**PLCH2, 1-phosphatidylinositol 4,5-bisphosphate phosphodiesterase eta-2, Homo sapiens [O75038]**

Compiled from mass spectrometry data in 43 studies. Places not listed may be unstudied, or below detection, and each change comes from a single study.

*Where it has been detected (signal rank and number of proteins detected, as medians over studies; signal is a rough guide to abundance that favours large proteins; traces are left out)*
• urothelial cells (Homo sapiens with BK polyomavirus): rank 1700 of 7500 (1 study)
• urothelial cells: rank 1800 of 7500 (1 study)
• prefrontal cortex: rank 2100 of 8500 (1 study)
• keratinocytes: rank 1500 of 4200 (3 studies, 1200 to 3000)
• perirhinal cortex: rank 1800 of 4900 (1 study)
• bronchial epithelial cells: rank 2100 of 5500 (1 study)
• bronchial epithelial cells (Homo sapiens with Severe acute respiratory syndrome coronavirus 2): rank 2400 of 5400 (1 study)
• bronchial epithelial cells (Homo sapiens with Severe acute respiratory syndrome-related coronavirus): rank 2500 of 5400 (1 study)
• EBC-1 cells: rank 3200 of 7100 (1 study)
• hippocampal graft (Homo sapiens with Mus musculus): rank 3400 of 7600 (1 study)
• substantia nigra: rank 2900 of 5200 (1 study)
• HBEC3-KT cells: rank 2900 of 4600 (1 study)
• head and neck squamous cell carcinoma tumor: rank 4100 of 9200 (1 study)
• cerebral organoids: rank 3300 of 6100 (1 study)
• skin tumor: rank 3500 of 6500 (1 study)
• Merkel cell carcinoma xenograft tumor (Homo sapiens with Mus musculus): rank 4600 of 11000 (1 study)
• hippocampus: rank 3000 of 4700 (2 studies, 2800 to 3300)
• white matter: rank 3700 of 6900 (1 study)
• esophagus: rank 3600 of 6000 (1 study)
• medulloblastoma tumor: rank 4300 of 8300 (1 study)
• N/TERT-1 keratinocytes: rank 4000 of 6900 (1 study)
• entorhinal cortex: rank 3400 of 4800 (1 study)
• skin organoid epidermis: rank 4100 of 7100 (1 study)
• medulloblastoma: rank 4300 of 7700 (2 studies, 4200 to 4300)
• organotypic epidermis: rank 4000 of 6700 (1 study)
• cerebral cortex: rank 3700 of 5600 (3 studies, 3700 to 3900)
• temporal cortex: rank 3700 of 5300 (1 study)
• MCF10A cells: rank 4000 of 6300 (1 study)
• cortical organoids: rank 3900 of 6100 (1 study)
• induced neurons: rank 4900 of 8000 (2 studies, 3400 to 6500)
• renal proximal tubular epithelial cells: rank 4900 of 7500 (1 study)
• PANC-1 cells: rank 5700 of 8500 (2 studies, 5600 to 5900)
• D283 Med cells: rank 6300 of 9600 (1 study)
• iPSC-derived dopaminergic neurons: rank 6000 of 8800 (1 study)

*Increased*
• cortical organoids (IDMA medium) vs undifferentiated iPSCs [10-week cortical organoids differentiated from human induced pluripotent stem cells vs human induced pluripotent stem cells (UCLiOO017-A-1 line)]: quantified only in IDMA organoid (n=3)
• day 7 of neuronal induction vs undifferentiated iPSCs [human iPSC-derived cells carrying doxycycline-inducible NGN2, cultured feeder-free]: quantified only in Day 7 neurons (n=3)
• day 14 of neuronal induction vs undifferentiated iPSCs [human iPSC-derived cells carrying doxycycline-inducible NGN2, cultured feeder-free]: quantified only in Day 14 neurons (n=3)
• day 3 of neuronal differentiation vs undifferentiated iPSCs [human KOLF2.1J iPSCs differentiated into neurons in culture]: 4.5× (n=5)
• day 7 of neuronal differentiation vs undifferentiated iPSCs [human KOLF2.1J iPSCs differentiated into neurons in culture]: 4.7× (n=5)
• day 10 of neuronal differentiation vs undifferentiated iPSCs [human KOLF2.1J iPSCs differentiated into neurons in culture]: 3.7× (n=5)
• day 14 of neuronal differentiation vs undifferentiated iPSCs [human KOLF2.1J iPSCs differentiated into neurons in culture]: 4.5× (n=5); this study has 2 more such comparisons
• day 15 of differentiation vs day 0, wild type [human LUHMES cells differentiated towards neurons in culture]: quantified only in WT day 15 (n=3)
• squamous cell carcinoma vs adenocarcinoma [early-stage non-small cell lung cancer tumours]: 2.1× (n=32)

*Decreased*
• DRESS vs healthy skin [pan-cytokeratin-positive keratinocytes laser-microdissected from FFPE skin biopsies of people]: 1.5× (n=5)
• lesional vs non-lesional skin of psoriasis patients [laser-microdissected inner epidermis (excluding stratum corneum) of human skin biopsies]: 1.8× (n=8)
• lesional psoriasis skin vs healthy control skin [laser-microdissected inner epidermis (excluding stratum corneum) of human skin biopsies]: 1.9× (n=8)
• RMC-7977 (24 h) vs DMSO [human PANC-1 pancreatic cancer cells]: 1.8× (n=3)

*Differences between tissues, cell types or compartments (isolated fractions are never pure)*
• membrane/organelle fraction vs cytosol, resting cells [Homo sapiens CD4+ T cells]: 2.1× lower (n=3)

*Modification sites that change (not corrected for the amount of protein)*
• S595 phosphorylation (O75038): vvDD-IL2 vaccinia virus infection vs mock [human PANC-1 pancreatic carcinoma cells]: 1.5× lower (n=4)